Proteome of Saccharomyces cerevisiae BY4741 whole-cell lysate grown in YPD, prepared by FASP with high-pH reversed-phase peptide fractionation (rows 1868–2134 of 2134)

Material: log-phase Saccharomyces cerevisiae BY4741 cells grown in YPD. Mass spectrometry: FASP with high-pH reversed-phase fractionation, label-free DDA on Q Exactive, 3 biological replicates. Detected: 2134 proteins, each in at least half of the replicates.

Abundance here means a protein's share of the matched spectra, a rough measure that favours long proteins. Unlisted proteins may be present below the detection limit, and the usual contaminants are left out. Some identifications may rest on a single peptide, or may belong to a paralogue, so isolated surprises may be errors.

| gene | description | share (ppm) |
| --- | --- | --- |
| IFA38 | Very-long-chain 3-oxoacyl-CoA reductase | 28 |
| DOM34 | Protein DOM34 | 28 |
| CAB1 | Pantothenate kinase CAB1 | 28 |
| PBN1 | Protein PBN1 | 28 |
| COG6 | Conserved oligomeric Golgi complex subunit 6 | 28 |
| TAH11 | Cell division cycle protein CDT1 | 28 |
| SFP1 | Transcription factor SFP1 | 28 |
| SEC27 | Coatomer subunit beta' | 28 |
| KAE1 | tRNA N6-adenosine threonylcarbamoyltransferase | 27 |
| RIF1 | Telomere length regulator protein RIF1 | 27 |
| TAP42 | Type 2A phosphatase-associated protein 42 | 26 |
| NUP42 | Nucleoporin NUP42 | 26 |
| PPA2 | Inorganic pyrophosphatase, mitochondrial | 26 |
| SNF12 | Transcription regulatory protein SNF12 | 26 |
| MRPL35 | Large ribosomal subunit protein mL38 | 26 |
| RPB5 | DNA-directed RNA polymerases I, II, and III subunit RPABC1 | 26 |
| HUB1 | Ubiquitin-like modifier HUB1 | 26 |
| STH1 | Nuclear protein STH1/NPS1 | 26 |
| HOT1 | High-osmolarity-induced transcription protein 1 | 26 |
| MRPS18 | Small ribosomal subunit protein uS11m | 26 |
| YBR225W | Uncharacterized protein YBR225W | 26 |
| TFB1 | General transcription and DNA repair factor IIH subunit TFB1 | 26 |
| YBL029C-A | UPF0768 protein YBL029C-A | 26 |
| AIM39 | Altered inheritance of mitochondria protein 39, mitochondrial | 26 |
| MTR3 | Exosome complex component MTR3 | 26 |
| URN1 | Pre-mRNA-splicing factor URN1 | 26 |
| SMD2 | Small nuclear ribonucleoprotein Sm D2 | 26 |
| UBC12 | NEDD8-conjugating enzyme UBC12 | 26 |
| DCC1 | Sister chromatid cohesion protein DCC1 | 26 |
| LSM1 | LSM1-LSM7 complex subunit LSM1 | 26 |
| DCP1 | mRNA-decapping enzyme subunit 1 | 26 |
| LRE1 | Laminarase-resistance protein LRE1 | 26 |
| STE12 | Protein STE12 | 26 |
| ERG2 | C-8 sterol isomerase ERG2 | 26 |
| EMC5 | ER membrane protein complex subunit 5 | 26 |
| SPC29 | Spindle pole component 29 | 26 |
| MRH4 | ATP-dependent RNA helicase MRH4, mitochondrial | 26 |
| COG1 | Conserved oligomeric Golgi complex subunit 1 | 26 |
| RER2 | Dehydrodolichyl diphosphate synthase complex subunit RER2 | 26 |
| SEC20 | Protein transport protein SEC20 | 26 |
| RTR1 | RNA polymerase II subunit B1 CTD phosphatase RTR1 | 26 |
| SML1 | Ribonucleotide reductase inhibitor protein SML1 | 26 |
| GRX8 | Glutaredoxin-8 | 26 |
| BUD17 | Putative pyridoxal kinase BUD17 | 26 |
| KTR6 | Mannosyltransferase KTR6 | 25 |
| YMR209C | Uncharacterized protein YMR209C | 24 |
| NTH2 | Probable trehalase | 24 |
| YER010C | 4-hydroxy-4-methyl-2-oxoglutarate aldolase | 24 |
| VTA1 | Vacuolar protein sorting-associated protein VTA1 | 24 |
| ATG33 | Autophagy-related protein 33 | 24 |
| HRT1 | RING-box protein HRT1 | 24 |
| DPH6 | Diphthine--ammonia ligase | 24 |
| TAZ1 | Tafazzin | 24 |
| SNZ3 | Probable pyridoxal 5'-phosphate synthase subunit SNZ3 | 24 |
| SEC8 | Exocyst complex component SEC8 | 24 |
| HER2 | Glutamyl-tRNA(Gln) amidotransferase subunit A, mitochondrial | 24 |
| RHO4 | GTP-binding protein RHO4 | 24 |
| RAM1 | Protein farnesyltransferase subunit beta | 24 |
| MTR2 | mRNA transport regulator MTR2 | 24 |
| IDS2 | IME2-dependent-signaling protein | 24 |
| SPE4 | Spermine synthase SPE4 | 24 |
| YGL108C | Uncharacterized protein YGL108C | 24 |
| YHM2 | Citrate/oxoglutarate carrier protein | 24 |
| KTI12 | Protein KTI12 | 24 |
| TYW3 | tRNA wybutosine-synthesizing protein 3 | 24 |
| MRPL33 | Large ribosomal subunit protein uL30m | 24 |
| CAB5 | Dephospho-CoA kinase CAB5 | 24 |
| SIF2 | SIR4-interacting protein SIF2 | 24 |
| FUN19 | SWIRM domain-containing protein FUN19 | 24 |
| ARA2 | D-arabinose 1-dehydrogenase | 24 |
| FET5 | Iron transport multicopper oxidase FET5 | 24 |
| FMP46 | Putative redox protein FMP46, mitochondrial | 24 |
| FMS1 | Polyamine oxidase FMS1 | 24 |
| THI80 | Thiamine pyrophosphokinase | 24 |
| MIT1 | Transcriptional regulator MIT1 | 24 |
| PIK1 | Phosphatidylinositol 4-kinase PIK1 | 24 |
| MRX3 | MIOREX complex component 3 | 24 |
| FUS3 | Mitogen-activated protein kinase FUS3 | 22 |
| NBR9 | Endonuclease NBR9 | 22 |
| RPB10 | DNA-directed RNA polymerases I, II, and III subunit RPABC5 | 22 |
| MDV1 | Mitochondrial division protein 1 | 22 |
| RMD5 | E3 ubiquitin-protein ligase RMD5 | 22 |
| LOA1 | Lysophosphatidic acid:oleoyl-CoA acyltransferase 1 | 22 |
| BET4 | Geranylgeranyl transferase type-2 subunit alpha | 22 |
| TIP20 | Protein transport protein TIP20 | 22 |
| PEX3 | Peroxisomal biogenesis factor 3 | 22 |
| BBP1 | Spindle pole component BBP1 | 22 |
| ACF4 | Assembly-complementing factor 4 | 22 |
| KRE6 | Beta-glucan synthesis-associated protein KRE6 | 22 |
| SAP155 | SIT4-associating protein SAP155 | 22 |
| LRP1 | Exosome complex protein LRP1 | 22 |
| PRK1 | Actin-regulating kinase PRK1 | 22 |
| PDE1 | 3',5'-cyclic-nucleotide phosphodiesterase 1 | 22 |
| BUG1 | Binder of USO1 and GRH1 protein 1 | 22 |
| STE4 | Guanine nucleotide-binding protein subunit beta | 22 |
| ATG19 | Autophagy-related protein 19 | 22 |
| SWC4 | SWR1-complex protein 4 | 22 |
| YNG2 | Chromatin modification-related protein YNG2 | 22 |
| COX13 | Cytochrome c oxidase subunit 13, mitochondrial | 22 |
| VPS29 | Vacuolar protein sorting-associated protein 29 | 22 |
| IES4 | Ino eighty subunit 4 | 22 |
| BUD23 | 18S rRNA (guanine(1575)-N(7))-methyltransferase | 22 |
| MRP21 | Small ribosomal subunit protein bS21m | 22 |
| ATP10 | Mitochondrial ATPase complex subunit ATP10 | 22 |
| YDR381C-A | Uncharacterized mitochondrial outer membrane protein YDR381C-A | 22 |
| VPH2 | Vacuolar ATPase assembly integral membrane protein VPH2 | 22 |
| SRP14 | Signal recognition particle subunit SRP14 | 22 |
| CPR7 | Peptidyl-prolyl cis-trans isomerase CYP7 | 22 |
| PTC6 | [Pyruvate dehydrogenase [acetyl-transferring]]-phosphatase 2, mitochondrial | 22 |
| OCH1 | Initiation-specific alpha-1,6-mannosyltransferase | 22 |
| HDA3 | HDA1 complex subunit 3 | 22 |
| SGM1 | Protein SGM1 | 22 |
| OXR1 | Oxidation resistance protein 1 | 22 |
| RPO26 | DNA-directed RNA polymerases I, II, and III subunit RPABC2 | 20 |
| LCD1 | DNA damage checkpoint protein LCD1 | 20 |
| ERG11 | Lanosterol 14-alpha demethylase CYP51 | 20 |
| SMY2 | Protein SMY2 | 20 |
| AIR1 | Protein AIR1 | 20 |
| JAC1 | J-type co-chaperone JAC1, mitochondrial | 20 |
| YPR063C | Uncharacterized protein YPR063C | 20 |
| LNP1 | Endoplasmic reticulum junction formation protein lunapark | 20 |
| MRP49 | Large ribosomal subunit protein mL61 | 20 |
| CAB2 | Phosphopantothenate--cysteine ligase CAB2 | 20 |
| ECM31 | 3-methyl-2-oxobutanoate hydroxymethyltransferase | 20 |
| BIO2 | Biotin synthase, mitochondrial | 20 |
| ATP19 | ATP synthase subunit K, mitochondrial | 20 |
| MRPL19 | Large ribosomal subunit protein uL11m | 20 |
| OSW7 | Outer spore wall protein 7 | 20 |
| DEP1 | Transcriptional regulatory protein DEP1 | 20 |
| VPS24 | Vacuolar protein-sorting-associated protein 24 | 20 |
| PRP40 | Pre-mRNA-processing protein PRP40 | 20 |
| MSS116 | ATP-dependent RNA helicase MSS116, mitochondrial | 20 |
| MRE11 | Double-strand break repair protein MRE11 | 20 |
| MRPS17 | Small ribosomal subunit protein uS17m | 20 |
| DOS2 | Protein DOS2 | 20 |
| TOA1 | Transcription initiation factor IIA large subunit | 20 |
| SLM4 | Protein SLM4 | 20 |
| RSM23 | Small ribosomal subunit protein mS29 | 20 |
| DIA1 | Protein DIA1 | 20 |
| RPC19 | DNA-directed RNA polymerases I and III subunit RPAC2 | 20 |
| GLG2 | Glycogenin-2 | 20 |
| FET3 | Iron transport multicopper oxidase FET3 | 20 |
| YNR040W | Uncharacterized protein YNR040W | 20 |
| YMR087W | Probable ADP-ribose 1''-phosphate phosphatase YML087W | 20 |
| YLR001C | FAS1 domain-containing protein YLR001C | 20 |
| GCG1 | Glutathione-specific gamma-glutamylcyclotransferase | 20 |
| YUH1 | Ubiquitin carboxyl-terminal hydrolase YUH1 | 20 |
| YMR310C | Putative methyltransferase YMR310C | 20 |
| TIM9 | Mitochondrial import inner membrane translocase subunit TIM9 | 18 |
| YDR476C | Uncharacterized protein YDR476C | 18 |
| YNL193W | Uncharacterized protein YNL193W | 18 |
| CIA1 | Cytosolic iron-sulfur protein assembly protein 1 | 18 |
| CHZ1 | Histone H2A.Z-specific chaperone CHZ1 | 18 |
| MNN11 | Probable alpha-1,6-mannosyltransferase MNN11 | 18 |
| TRP1 | N-(5'-phosphoribosyl)anthranilate isomerase | 18 |
| GNT1 | Glucose N-acetyltransferase 1 | 18 |
| MED6 | Mediator of RNA polymerase II transcription subunit 6 | 18 |
| YMC2 | Carrier protein YMC2, mitochondrial | 18 |
| HDA1 | Histone deacetylase HDA1 | 18 |
| GTT2 | Glutathione S-transferase 2 | 18 |
| BIK1 | Nuclear fusion protein BIK1 | 18 |
| IES3 | Ino eighty subunit 3 | 18 |
| FCF2 | rRNA-processing protein FCF2 | 18 |
| HAT1 | Histone acetyltransferase type B catalytic subunit | 18 |
| GYP6 | GTPase-activating protein GYP6 | 18 |
| YGR122W | Uncharacterized protein YGR122W | 18 |
| ARP8 | Actin-like protein ARP8 | 18 |
| TPT1 | tRNA 2'-phosphotransferase | 18 |
| TGL2 | Triacylglycerol lipase 2 | 18 |
| SPC34 | DASH complex subunit SPC34 | 18 |
| FAU1 | 5-formyltetrahydrofolate cyclo-ligase | 18 |
| MRP20 | Large ribosomal subunit protein uL23m | 18 |
| SPT15 | TATA-box-binding protein | 18 |
| YCR051W | Ankyrin repeat-containing protein YCR051W | 18 |
| YMR206W | Uncharacterized protein YMR206W | 18 |
| TRL1 | tRNA ligase | 18 |
| TFB2 | General transcription and DNA repair factor IIH subunit TFB2 | 18 |
| IMP3 | U3 small nucleolar ribonucleoprotein protein IMP3 | 18 |
| HIS2 | Histidinol-phosphatase | 18 |
| MRPL49 | Large ribosomal subunit protein bL21m | 18 |
| CRG1 | Probable S-adenosylmethionine-dependent methyltransferase CRG1 | 18 |
| ERP3 | Protein ERP3 | 16 |
| RNT1 | Ribonuclease 3 | 16 |
| PRP9 | Pre-mRNA-splicing factor PRP9 | 16 |
| SEC39 | Protein transport protein SEC39 | 16 |
| MRP7 | Large ribosomal subunit protein bL27m | 16 |
| DAS2 | Putative uridine kinase DAS2 | 16 |
| COG7 | Conserved oligomeric Golgi complex subunit 7 | 16 |
| VPS51 | Vacuolar protein sorting-associated protein 51 | 16 |
| CKS1 | Cyclin-dependent kinases regulatory subunit | 16 |
| ARH1 | Probable NADPH:adrenodoxin oxidoreductase, mitochondrial | 16 |
| MSN2 | Zinc finger protein MSN2 | 16 |
| TPM2 | Tropomyosin-2 | 16 |
| YOS1 | Protein transport protein YOS1 | 16 |
| YLR326W | Uncharacterized membrane protein YLR326W | 16 |
| SWD2 | COMPASS component SWD2 | 16 |
| RBA50 | RNA polymerase II-associated protein RBA50 | 16 |
| SPG1 | Stationary phase gene 1 protein | 16 |
| YMR262W | Uncharacterized deoxyribonuclease YMR262W | 16 |
| SEC66 | Translocation protein SEC66 | 16 |
| INA22 | Inner membrane assembly complex subunit 22 | 16 |
| PDP3 | NuA3 HAT complex component PDP3 | 16 |
| YIM1 | Protein YIM1 | 16 |
| TIM10 | Mitochondrial import inner membrane translocase subunit TIM10 | 16 |
| MID2 | Cell wall integrity sensor MID2 | 16 |
| MET8 | Siroheme biosynthesis protein MET8 | 16 |
| LDB7 | Chromatin structure-remodeling complex protein RSC14 | 16 |
| SEC6 | Exocyst complex component SEC6 | 16 |
| ATP25 | ATPase synthesis protein 25, mitochondrial | 14 |
| MRS4 | Mitochondrial RNA-splicing protein MRS4 | 14 |
| DAP1 | Damage response protein 1 | 14 |
| BSD2 | Metal homeostatis protein BSD2 | 14 |
| CNB1 | Calcineurin subunit B | 14 |
| APJ1 | J domain-containing protein APJ1 | 14 |
| YKL063C | Uncharacterized protein YKL063C | 14 |
| NAM8 | Protein NAM8 | 14 |
| YRB30 | Ran-specific GTPase-activating protein 30 | 14 |
| RKM4 | Ribosomal lysine N-methyltransferase 4 | 14 |
| ERG29 | Ergosterol biosynthesis protein 29 | 14 |
| SAM37 | Sorting assembly machinery 37 kDa subunit | 14 |
| YKL065W-A | Uncharacterized protein YKL065W-A | 14 |
| CYC3 | Holocytochrome-c synthase | 14 |
| MRPL27 | Large ribosomal subunit protein mL41 | 14 |
| ATG20 | Autophagy-related protein 20 | 14 |
| CDC20 | APC/C activator protein CDC20 | 14 |
| STE18 | Guanine nucleotide-binding protein subunit gamma | 14 |
| PLB2 | Lysophospholipase 2 | 14 |
| NNT1 | Protein N-terminal and lysine N-methyltransferase EFM7 | 14 |
| ARO10 | Transaminated amino acid decarboxylase | 14 |
| OST3 | Dolichyl-diphosphooligosaccharide--protein glycosyltransferase subunit 3 | 14 |
| SPC110 | Spindle pole body component 110 | 14 |
| ATX1 | Copper chaperone ATX1 | 14 |
| MAK32 | Protein MAK32 | 14 |
| MRPL38 | Large ribosomal subunit protein uL14m | 14 |
| NHP10 | Non-histone protein 10 | 14 |
| SPS100 | Sporulation-specific wall maturation protein | 14 |
| QDR2 | Quinidine resistance protein 2 | 12 |
| BET2 | Geranylgeranyl transferase type-2 subunit beta | 12 |
| ALF1 | Tubulin-specific chaperone B | 12 |
| CTS1 | Endochitinase | 12 |
| PTP1 | Tyrosine-protein phosphatase 1 | 12 |
| MED8 | Mediator of RNA polymerase II transcription subunit 8 | 12 |
| RCR1 | Protein RCR1 | 12 |
| MIC19 | MICOS complex subunit MIC19 | 12 |
| BOL2 | BolA-like protein 2 | 12 |
| ELP6 | Elongator complex protein 6 | 12 |
| YML108W | Uncharacterized protein YML108W | 12 |
| MIM2 | Mitochondrial import protein 2 | 12 |
| OAR1 | 3-oxoacyl-[acyl-carrier-protein] reductase | 12 |
| MRP17 | Small ribosomal subunit protein bS6m | 12 |
| JEM1 | DnaJ-like chaperone JEM1 | 12 |
| CPP2 | Lipid-anchored plasma membrane protein CPP2 | 12 |
| SPO73 | Sporulation-specific protein 73 | 12 |
| SNU66 | 66 kDa U4/U6.U5 small nuclear ribonucleoprotein component | 12 |
| SLD5 | DNA replication complex GINS protein SLD5 | 12 |
| RPL30 | Large ribosomal subunit protein eL30 | 12 |
| PRP4 | U4/U6 small nuclear ribonucleoprotein PRP4 | 12 |
| DUN1 | DNA damage response protein kinase DUN1 | 12 |
| AFG3 | Mitochondrial inner membrane m-AAA protease component YTA10 | 12 |
| REI1 | Cytoplasmic 60S subunit biogenesis factor REI1 | 12 |
| RRP12 | Ribosomal RNA-processing protein 12 | 12 |
| TMA7 | Translation machinery-associated protein 7 | 12 |
| YLR126C | Putative glutamine amidotransferase YLR126C | 12 |
| CYT2 | Holocytochrome-c1 synthase | 12 |
| YPL113C | Putative 2-hydroxyacid dehydrogenase YPL113C | 12 |
| MRPL15 | Large ribosomal subunit protein mL57 | 12 |
| COX8 | Cytochrome c oxidase subunit 8, mitochondrial | 12 |